## Aedes aegypti Cysteine proteinase (23687573)

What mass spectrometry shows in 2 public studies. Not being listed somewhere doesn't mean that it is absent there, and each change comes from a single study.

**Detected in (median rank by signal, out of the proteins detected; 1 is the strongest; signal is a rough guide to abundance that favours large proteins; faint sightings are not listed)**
larva | no. 140 of 860 (1 study)
adult female | no. 210 of 450 (1 study)
embryo (Aedes aegypti with Wolbachia pipientis) | no. 310 of 1000 (1 study)
testis (Aedes aegypti with Wolbachia pipientis) | no. 550 of 2400 (1 study)